# Bos taurus ETFA (Electron transfer flavoprotein subunit alpha, mitochondrial)

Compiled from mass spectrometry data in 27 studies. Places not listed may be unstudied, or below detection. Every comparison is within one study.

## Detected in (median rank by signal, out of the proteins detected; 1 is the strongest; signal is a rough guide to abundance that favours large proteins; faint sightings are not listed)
* 4-6 cell embryo: no. 81 of 1600 (1 study)
* embryo: no. 83 of 1700 (1 study)
* 8-12 cell embryo: no. 100 of 1600 (1 study)
* kidney: no. 200 of 5200 (1 study)
* granulosa cells: no. 190 of 4100 (1 study)
* liver: no. 130 of 720 (1 study)
* testis: no. 350 of 4400 (1 study)
* cumulus cells: no. 260 of 2100 (1 study)
* rumen wall: no. 140 of 560 (1 study)
* blastocyst: no. 280 of 2200 (2 studies, 120 to 440)
* rumen epithelium: no. 440 of 3000 (1 study)
* sperm: no. 350 of 1700 (3 studies, 310 to 360)
* oocytes: no. 230 of 700 (2 studies, 200 to 260)
* myoblasts: no. 610 of 4800 (1 study)
* skeletal muscle: no. 290 of 940 (1 study)
* longissimus thoracis muscle: no. 240 of 600 (1 study)
* anterior pituitary: no. 630 of 3800 (1 study)
* submandibular gland: no. 600 of 3100 (1 study)
* endometrial epithelial cells: no. 690 of 1700 (1 study)
* corpus luteum: no. 730 of 1700 (1 study)
* peripheral blood lymphocytes: no. 900 of 1900 (1 study)
* arcuate nucleus: no. 1400 of 4300 (1 study)
* cerebral cortex: no. 770 of 1200 (1 study)
* MDBK cells: no. 1200 of 3100 (1 study)
* MDBK cells (Bos taurus with Caprine alphaherpesvirus 1): no. 1300 of 3100 (1 study)

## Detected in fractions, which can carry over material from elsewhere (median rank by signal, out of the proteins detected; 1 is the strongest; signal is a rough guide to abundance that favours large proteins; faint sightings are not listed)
* heart, mitochondria: no. 120 of 3500 (1 study)
* oviduct, decellularized extracellular matrix: no. 720 of 2500 (1 study)

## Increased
* corpus luteum of German Fleckvieh dairy cows | estrous cycle day 8-12 vs day 5-7 | 3× (n=8)
* corpus luteum of German Fleckvieh dairy cows | pregnancy month >7 vs month 1-2 | 1.5× (n=8)
* primary bovine myoblast lines derived from skeletal muscle and expanded in culture | conventional differentiation medium vs undifferentiated myoblasts in myoblast medium | 1.7× (n=2)